# SLX9, Ribosome biogenesis protein SLX9 in Saccharomyces cerevisiae

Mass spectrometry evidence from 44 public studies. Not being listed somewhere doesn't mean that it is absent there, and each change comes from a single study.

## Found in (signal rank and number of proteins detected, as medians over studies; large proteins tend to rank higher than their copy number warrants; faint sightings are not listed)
  cultured cells	#1700 of 3800 (38 studies, middle half 1100 to 1900)

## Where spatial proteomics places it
  nucleus	yeast cells

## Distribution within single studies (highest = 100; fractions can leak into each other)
  fractions of cultured cells: crude membranes 100, whole 92, ER membranes, Rtn1 immunoisolation 28, carbonate-washed membranes 4
  fractions of cultured cells: 50 kDa filter retentate 100, 30 kDa filter retentate 77, 100 kDa filter retentate 49
  fractions of cultured cells: 78,000 g pellet 100, cytosol 81, 1,000 g pellet 46, 24,000 g pellet 43, down to 6,000 g pellet 12

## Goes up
  Saccharomyces cerevisiae cells; 30 min recovery vs YPE growth, wild type: 1.6-fold (n=3)
  Saccharomyces cerevisiae cells; 2 h recovery vs YPE growth, wild type: 2.5-fold (n=3)

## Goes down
  wild-type Saccharomyces cerevisiae cells grown in SCD medium; tunicamycin (4 h) vs untreated: 6.6-fold (n=4)
  wild-type Saccharomyces cerevisiae cells grown in SCD medium; tunicamycin (2 h) vs untreated: 1.7-fold (n=4)
  wild-type Saccharomyces cerevisiae cells grown in SCD medium; tunicamycin (4 h) vs untreated, in rpn4 deletion cells: 3.6-fold (n=4)
  Saccharomyces cerevisiae cells grown in synthetic complete glucose medium; ups1Δ vs wild type: 1.6-fold (n=4)
  whole-cell extract of alpha-factor G1-arrested Saccharomyces cerevisiae cells; Zeocin vs untreated, in arp8 deletion cells: 1.5-fold (n=3)
  whole-cell extract of alpha-factor G1-arrested Saccharomyces cerevisiae cells; Zeocin vs untreated, in nhp6a nhp6b double deletion cells: 1.4-fold (n=3)
  Saccharomyces cerevisiae cells; 37 °C for 60 min vs 25 °C, Hsf1-depleted Msn2/4-deleted cells: 1.7-fold (n=3)
  Saccharomyces cerevisiae cells; Hsf1 depletion with Msn2/Msn4 deletion vs wild type, at 37 °C for 60 min: 1.8-fold (n=3)
  Saccharomyces cerevisiae cells grown on synthetic minimal glucose medium for 24 h; PMR1 deletion vs wild type: 1.3-fold (n=3)
  Saccharomyces cerevisiae BY4741 cells; 2 h glycerol at 37°C vs glucose, wild type: 1.6-fold (n=4)
  whole-cell homogenate of Saccharomyces cerevisiae (strain SSY122) cells grown in SCD medium; 8 mM DTT (2 h) vs untreated: 1.9-fold (n=3)
  whole-cell homogenate of Saccharomyces cerevisiae (strain SSY122) cells grown in SCD medium; 2 ug/ml tunicamycin (3 h) vs untreated: 3.4-fold (n=3)

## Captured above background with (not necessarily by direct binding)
  anti-GFP pull-downs from rapamycin-treated Saccharomyces cerevisiae cells; eGFP-Atg8 pull-down (wild-type Ede1) vs untagged control: 3-fold (n=4)
  anti-GFP pull-downs from rapamycin-treated Saccharomyces cerevisiae cells; eGFP-Atg8 pull-down (Ede1 AIM mutant) vs untagged control: 4.6-fold (n=4)
  streptavidin pull-downs of desthiobiotin-labeled proteins from Saccharomyces cerevisiae cells; DestniID-Odc1 proximity labeling vs empty-vector control: quantified only in DestniID-Odc1 (n=3)

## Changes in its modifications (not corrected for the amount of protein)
  S125 phosphorylation (P53251): W303 Saccharomyces cerevisiae cells synchronized in G1 with alpha factor and released; nocodazole mitotic arrest (90 min) vs early S-phase (30 min) after release from G1: 1.4-fold higher (n=3)
  T62 phosphorylation (P53251): Saccharomyces cerevisiae cells grown in synthetic dextrose complete medium; rapamycin for 1 h vs untreated, in npr1 deletion cells: 1.6-fold lower (n=3)
  T62 phosphorylation (P53251): Saccharomyces cerevisiae wild-type cells grown in synthetic dextrose complete medium; nitrogen starvation vs exponential growth, wild type: 6.1-fold lower (n=6)